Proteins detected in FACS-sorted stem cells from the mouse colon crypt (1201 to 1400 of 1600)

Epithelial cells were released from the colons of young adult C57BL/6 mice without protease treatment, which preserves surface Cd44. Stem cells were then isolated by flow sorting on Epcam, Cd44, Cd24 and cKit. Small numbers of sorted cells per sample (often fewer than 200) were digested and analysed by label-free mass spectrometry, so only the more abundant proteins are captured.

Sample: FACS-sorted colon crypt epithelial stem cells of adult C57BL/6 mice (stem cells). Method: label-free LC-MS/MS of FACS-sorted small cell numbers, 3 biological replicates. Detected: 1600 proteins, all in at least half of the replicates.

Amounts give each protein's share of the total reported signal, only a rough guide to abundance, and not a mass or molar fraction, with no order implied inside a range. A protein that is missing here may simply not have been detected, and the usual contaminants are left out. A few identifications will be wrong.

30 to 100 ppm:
gene_name	protein_id	protein_name
Abat	P61922	4-aminobutyrate aminotransferase, mitochondrial
Abcc3	B2RX12	ATP-binding cassette sub-family C member 3
Acad8	Q9D7B6	Isobutyryl-CoA dehydrogenase, mitochondrial
Acsl3	Q9CZW4	Fatty acid CoA ligase Acsl3
Acy1	Q99JW2	Aminoacylase-1
Adnp	Q9Z103	Activity-dependent neuroprotector homeobox protein
Adrm1	Q9JKV1	Proteasomal ubiquitin receptor ADRM1
Afg3l2	Q8JZQ2	Mitochondrial inner membrane m-AAA protease component AFG3L2
Alad	P10518	Delta-aminolevulinic acid dehydratase
Aldh1l1	Q8R0Y6	Cytosolic 10-formyltetrahydrofolate dehydrogenase
Ap2b1	Q9DBG3	AP-2 complex subunit beta
Arglu1	Q3UL36	Arginine and glutamate-rich protein 1
Armc10	Q9D0L7	Armadillo repeat-containing protein 10
Atox1	O08997	Copper transport protein ATOX1
Bax	Q07813	Apoptosis regulator BAX
Cacybp	Q9CXW3	Calcyclin-binding protein
Carhsp1	Q9CR86	Calcium-regulated heat stable protein 1
Cast	P51125	Calpastatin
Ccar1	Q8CH18	Cell division cycle and apoptosis regulator protein 1
Cdx2	P43241	Homeobox protein CDX-2
Celf1	P28659	CUGBP Elav-like family member 1
Chp1	P61022	Calcineurin B homologous protein 1
Clptm1	Q8VBZ3	Putative lipid scramblase CLPTM1
CMC2_MOUSE	CMC2_MOUSE	Calcium-binding mitochondrial carrier protein Aralar2
Cops4	O88544	COP9 signalosome complex subunit 4
Cops7a	Q9CZ04	COP9 signalosome complex subunit 7a
Cox20	Q9D7J4	Cytochrome c oxidase assembly protein COX20, mitochondrial
Cox7c	P17665	Cytochrome c oxidase subunit 7C, mitochondrial
Cpox	P36552	Oxygen-dependent coproporphyrinogen-III oxidase, mitochondrial
Cpq	Q9WVJ3	Carboxypeptidase Q
Cpsf6	Q6NVF9	Cleavage and polyadenylation specificity factor subunit 6
Cpt1a	P97742	Carnitine O-palmitoyltransferase 1, liver isoform
Ctsa	P16675	Lysosomal protective protein
Ctss	O70370	Cathepsin S
Ctsz	Q9WUU7	Cathepsin Z
Cxadr	P97792	Coxsackievirus and adenovirus receptor homolog
Dap3	Q9ER88	Small ribosomal subunit protein mS29
Dctn1	O08788	Dynactin subunit 1
Ddx19a	Q61655	ATP-dependent RNA helicase DDX19A
Ddx46	Q569Z5	Probable ATP-dependent RNA helicase DDX46
Dhodh	O35435	Dihydroorotate dehydrogenase (quinone), mitochondrial
Dhrs7b	Q99J47	Dehydrogenase/reductase SDR family member 7B
Dmbt1	Q60997	Scavenger receptor cysteine-rich domain-containing protein DMBT1
Dnaja3	Q99M87	DnaJ homolog subfamily A member 3, mitochondrial
Dnajc3	Q91YW3	DnaJ homolog subfamily C member 3
Dnm2	P39054	Dynamin-2
Drg1	P32233	Developmentally-regulated GTP-binding protein 1
Dsc2	P55292	Desmocollin-2
Eif4a2	P10630	Eukaryotic initiation factor 4A-II
Eif4g2	Q62448	Eukaryotic translation initiation factor 4 gamma 2
Eloc	P83940	Elongin-C
Emc2	Q9CRD2	ER membrane protein complex subunit 2
Endod1	Q8C522	Endonuclease domain-containing 1 protein
Epb41l2	O70318	Band 4.1-like protein 2
Fahd1	Q8R0F8	Oxaloacetate tautomerase FAHD1, mitochondrial
Fdxr	Q61578	NADPH:adrenodoxin oxidoreductase, mitochondrial
Fip1l1	Q9D824	Pre-mRNA 3'-end-processing factor FIP1
Fmr1	P35922	Fragile X messenger ribonucleoprotein 1
Foxk1	P42128	Forkhead box protein K1
Fth1	P09528	Ferritin heavy chain
Gatad2b	Q8VHR5	Transcriptional repressor p66-beta
Gcdh	Q60759	Glutaryl-CoA dehydrogenase, mitochondrial
Gclm	O09172	Glutamate--cysteine ligase regulatory subunit
Glb1	P23780	Beta-galactosidase
Gls	D3Z7P3	Glutaminase kidney isoform, mitochondrial
Golga2	Q921M4	Golgin subfamily A member 2
Golim4	Q8BXA1	Golgi integral membrane protein 4
Golph3l	Q8R088	Golgi phosphoprotein 3-like
Grb2	Q60631	Growth factor receptor-bound protein 2
Grhpr	Q91Z53	Glyoxylate reductase/hydroxypyruvate reductase
Gtf2i	Q9ESZ8	General transcription factor II-I
Hmgn5	Q9JL35	High mobility group nucleosome-binding domain-containing protein 5
Hnrnpdl	Q9Z130	Heterogeneous nuclear ribonucleoprotein D-like
Hsd17b11	Q9EQ06	Estradiol 17-beta-dehydrogenase 11
Hsd17b2	P51658	Estradiol 17-beta-dehydrogenase 2
Hspa4l	P48722	Heat shock 70 kDa protein 4L
Huwe1	Q7TMY8	E3 ubiquitin-protein ligase HUWE1
Iars1	Q8BU30	Isoleucine--tRNA ligase, cytoplasmic
Irgm1	Q60766	Immunity-related GTPase family M protein 1
Isoc1	Q91V64	Isochorismatase domain-containing protein 1
Itga2	Q62469	Integrin alpha-2
Itpr3	P70227	Inositol 1,4,5-trisphosphate-gated calcium channel ITPR3
Klf5	Q9Z0Z7	Krueppel-like factor 5
Ktn1	Q61595	Kinectin
Lamtor3	O88653	Ragulator complex protein LAMTOR3
Lman2	Q9DBH5	Vesicular integral-membrane protein VIP36
Lrba	Q9ESE1	Lipopolysaccharide-responsive and beige-like anchor protein
Lsm3	P62311	U6 snRNA-associated Sm-like protein LSm3
Magohb/Magoh	Q9CQL1	Protein mago nashi homolog 2
Mcee	Q9D1I5	Methylmalonyl-CoA epimerase, mitochondrial
Mcu	Q3UMR5	Calcium uniporter protein, mitochondrial
Metap2	O08663	Methionine aminopeptidase 2
MIA3_MOUSE	MIA3_MOUSE	Melanoma inhibitory activity protein 3
MPP6_MOUSE	MPP6_MOUSE	MAGUK p55 subfamily member 6
Mrpl41	Q9CQN7	Large ribosomal subunit protein mL41
Mrpl43	Q99N89	Large ribosomal subunit protein mL43
Mrpl45	Q9D0Q7	Large ribosomal subunit protein mL45
Mrpl58	Q8R035	Large ribosomal subunit protein mL62
Mrps2	Q924T2	Small ribosomal subunit protein uS2m
Mrps27	Q8BK72	Small ribosomal subunit protein mS27
Mrps28	Q9CY16	Small ribosomal subunit protein bS1m
Mrps5	Q99N87	Small ribosomal subunit protein uS5m
Mthfd1l	Q3V3R1	Monofunctional C1-tetrahydrofolate synthase, mitochondrial
Myo1b	P46735	Unconventional myosin-Ib
Napa	Q9DB05	Alpha-soluble NSF attachment protein
Ndufa3	Q9CQ91	NADH dehydrogenase [ubiquinone] 1 alpha subcomplex subunit 3
Ndufab1	Q9CR21	Acyl carrier protein, mitochondrial
Ndufs7	Q9DC70	NADH dehydrogenase [ubiquinone] iron-sulfur protein 7, mitochondrial
Nfu1	Q9QZ23	NFU1 iron-sulfur cluster scaffold homolog, mitochondrial
Nipsnap2	O55126	Protein NipSnap homolog 2
Nit2	Q9JHW2	Omega-amidase NIT2
Nmt1	O70310	Glycylpeptide N-tetradecanoyltransferase 1
Ostf1	Q62422	Osteoclast-stimulating factor 1
Pacsin2	Q9WVE8	Protein kinase C and casein kinase substrate in neurons protein 2
Pdap1	Q3UHX2	28 kDa heat- and acid-stable phosphoprotein
Pfdn1	Q9CWM4	Prefoldin subunit 1
Pfdn6	Q03958	Prefoldin subunit 6
Pitpna	P53810	Phosphatidylinositol transfer protein alpha isoform
Pold2	O35654	DNA polymerase delta subunit 2
Poldip2	Q91VA6	Polymerase delta-interacting protein 2
Polr2a	P08775	DNA-directed RNA polymerase II subunit RPB1
Ppil1	Q9D0W5	Peptidyl-prolyl cis-trans isomerase-like 1
Ppp1cc	P63087	Serine/threonine-protein phosphatase PP1-gamma catalytic subunit
Prmt5	Q8CIG8	Protein arginine N-methyltransferase 5
Prpf3	Q922U1	U4/U6 small nuclear ribonucleoprotein Prp3
Prpf31	Q8CCF0	U4/U6 small nuclear ribonucleoprotein Prp31
Prrc2a	Q7TSC1	Protein PRRC2A
Psmd5	Q8BJY1	26S proteasome non-ATPase regulatory subunit 5
Pspc1	Q8R326	Paraspeckle component 1
Ptgr3	Q8BGC4	Prostaglandin reductase-3
Pycr2	Q922Q4	Pyrroline-5-carboxylate reductase 2
Rfc5	Q9D0F6	Replication factor C subunit 5
Samm50	Q8BGH2	Sorting and assembly machinery component 50 homolog
Sart1	Q9Z315	U4/U6.U5 tri-snRNP-associated protein 1
Scamp1	Q8K021	Secretory carrier-associated membrane protein 1
Serpinb5	P70124	Serpin B5
Serpinc1	P32261	Antithrombin-III
Sf3b4	Q8QZY9	Splicing factor 3B subunit 4
Smc2	Q8CG48	Structural maintenance of chromosomes protein 2
Ssbp1	Q9CYR0	Single-stranded DNA-binding protein, mitochondrial
Supt5h	O55201	Transcription elongation factor SPT5
Taco1	Q8K0Z7	Translational activator of cytochrome c oxidase 1
Tars2	Q3UQ84	Threonine--tRNA ligase, mitochondrial
Tcea1	P10711	Transcription elongation factor A protein 1
Thop1	Q8C1A5	Thimet oligopeptidase
Tial1/Tia1	P70318	Nucleolysin TIAR
Trmt112	Q9DCG9	Multifunctional methyltransferase subunit TRM112-like protein
Txndc17	Q9CQM5	Thioredoxin domain-containing protein 17
Uba2	Q9Z1F9	SUMO-activating enzyme subunit 2
Umps	P13439	Uridine 5'-monophosphate synthase
Usp7	Q6A4J8	Ubiquitin carboxyl-terminal hydrolase 7
Wdr43	Q6ZQL4	WD repeat-containing protein 43
Xpnpep1	Q6P1B1	Xaa-Pro aminopeptidase 1
Ythdf2	Q91YT7	YTH domain-containing family protein 2
Zc3h11a	Q6NZF1	Zinc finger CCCH domain-containing protein 11A
Zyx	Q62523	Zyxin

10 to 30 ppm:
symbol	accession	description
Abhd11	Q8K4F5	sn-1-specific diacylglycerol lipase ABHD11
Alcam	Q61490	CD166 antigen
Apmap	Q9D7N9	Adipocyte plasma membrane-associated protein
Atad1	Q9D5T0	Outer mitochondrial transmembrane helix translocase
Bop1	P97452	Ribosome biogenesis protein BOP1
BZW2_MUSMM	BZW2_MUSMM	Basic leucine zipper and W2 domain-containing protein 2
Camk2d	Q6PHZ2	Calcium/calmodulin-dependent protein kinase type II subunit delta
Chmp2b	Q8BJF9	Charged multivesicular body protein 2b
Coq6	Q8R1S0	Ubiquinone biosynthesis monooxygenase COQ6, mitochondrial
Cpsf7	Q8BTV2	Cleavage and polyadenylation specificity factor subunit 7
Dnajc8	Q6NZB0	DnaJ homolog subfamily C member 8
Eci2	Q9WUR2	Enoyl-CoA delta isomerase 2
Eif2b4	Q61749	Translation initiation factor eIF2B subunit delta
Fuca1	Q99LJ1	Tissue alpha-L-fucosidase
Ik	Q9Z1M8	Protein Red
Itga3	Q62470	Integrin alpha-3
Lars1	Q8BMJ2	Leucine--tRNA ligase, cytoplasmic
Llgl2	Q3TJ91	LLGL scribble cell polarity complex component 2
Lsm2	O35900	U6 snRNA-associated Sm-like protein LSm2
Magt1	Q9CQY5	Dolichyl-diphosphooligosaccharide--protein glycosyltransferase subunit MAGT1
Map7	O88735	Ensconsin
Mrpl27	Q99N92	Large ribosomal subunit protein bL27m
Mrpl3	Q99N95	Large ribosomal subunit protein uL3m
Mrpl37	Q921S7	Large ribosomal subunit protein mL37
Mrps15	Q9DC71	Small ribosomal subunit protein uS15m
Mrps7	Q80X85	Small ribosomal subunit protein uS7m
Nifk	Q91VE6	MKI67 FHA domain-interacting nucleolar phosphoprotein
Nomo1	Q6GQT9	BOS complex subunit NOMO1
Pdcd5	P56812	Programmed cell death protein 5
Pmpcb	Q9CXT8	Mitochondrial-processing peptidase subunit beta
Ppp1r7	Q3UM45	Protein phosphatase 1 regulatory subunit 7
Pqbp1	Q91VJ5	Polyglutamine-binding protein 1
Ptgr1	Q91YR9	Prostaglandin reductase 1
Rhog	P84096	Rho-related GTP-binding protein RhoG
Sf3a2	Q62203	Splicing factor 3A subunit 2
Sltm	Q8CH25	SAFB-like transcription modulator
Sorbs2	Q3UTJ2	Sorbin and SH3 domain-containing protein 2
Tmed4	Q8R1V4	Transmembrane emp24 domain-containing protein 4
Tnks1bp1	P58871	182 kDa tankyrase-1-binding protein
Tpd52l2	Q9CYZ2	Tumor protein D54
Uchl4/Uchl3	P58321	Ubiquitin carboxyl-terminal hydrolase isozyme L4
UK114_MOUSE	UK114_MOUSE	Ribonuclease UK114
USMG5_MOUSE	USMG5_MOUSE	Up-regulated during skeletal muscle growth protein 5
Ythdf3	Q8BYK6	YTH domain-containing family protein 3